Title: Plasmodium falciparum PF3D7_0804900 (GTPase-activating protein, putative)

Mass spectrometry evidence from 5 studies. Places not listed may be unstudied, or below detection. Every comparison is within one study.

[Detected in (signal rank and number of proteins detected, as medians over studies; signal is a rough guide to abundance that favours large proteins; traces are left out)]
asexual blood stage (Plasmodium falciparum with Homo sapiens)  no. 1200 of 5900 (1 study)
cultured cells  no. 1300 of 3800 (2 studies)
cultured cells (Plasmodium falciparum with Homo sapiens)  no. 1200 of 2500 (1 study)
stage V gametocytes  no. 1300 of 2300 (1 study)
gametocytes  no. 2200 of 4300 (1 study)